== MAT2B – Methionine adenosyltransferase 2 subunit beta in Sus scrofa [A0A5G2QIU8] ==

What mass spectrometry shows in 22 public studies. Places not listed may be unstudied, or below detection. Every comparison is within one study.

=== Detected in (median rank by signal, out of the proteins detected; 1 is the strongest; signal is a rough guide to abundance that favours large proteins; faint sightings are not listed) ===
* pituitary gland  no. 700 of 6400 (1 study)
* cerebral cortex  no. 800 of 4600 (1 study)
* pancreas  no. 990 of 6500 (2 studies, 960 to 1000)
* pancreatic ductal organoids  no. 1200 of 8300 (1 study)
* heart  no. 660 of 2400 (1 study)
* lung  no. 1000 of 4600 (1 study)
* distal colon  no. 920 of 3200 (1 study)
* peripheral blood mononuclear cells  no. 900 of 2800 (1 study)
* liver  no. 1300 of 5600 (1 study)
* caudate nucleus  no. 1300 of 5100 (1 study)
* ileum  no. 1100 of 3300 (1 study)
* lung  no. 1300 of 4200 (2 studies, 1200 to 1400)
* IPEC-J2 cells  no. 960 of 2000 (1 study)
* IPEC-J2 cells (Sus scrofa with Salmonella enterica)  no. 980 of 2100 (1 study)
* lung lower lobe  no. 1200 of 3200 (1 study)
* airway leukocytes  no. 1100 of 2400 (1 study)
* kidney  no. 1300 of 3300 (1 study)
* granulosa cells  no. 1500 of 4300 (1 study)
* longissimus dorsi muscle  no. 1700 of 5100 (1 study)
* lung upper lobe  no. 1300 of 2900 (1 study)
* stomach pylorus  no. 1400 of 3000 (1 study)
* jejunum  no. 1500 of 3500 (1 study)
* duodenum  no. 1500 of 3500 (1 study)
* artery  no. 1200 of 2100 (1 study)
* left ventricle  no. 2000 of 5000 (1 study)
* cecum  no. 1700 of 3500 (1 study)
* right ventricle  no. 2100 of 5000 (1 study)
* left atrium  no. 2200 of 5200 (1 study)
* right atrium  no. 2200 of 5200 (1 study)
* skeletal muscle  no. 1700 of 3000 (1 study)
* anterior pituitary cells  no. 2600 of 6400 (1 study)
* endometrium  no. 2500 of 5100 (1 study)
* proximal colon  no. 2300 of 3500 (1 study)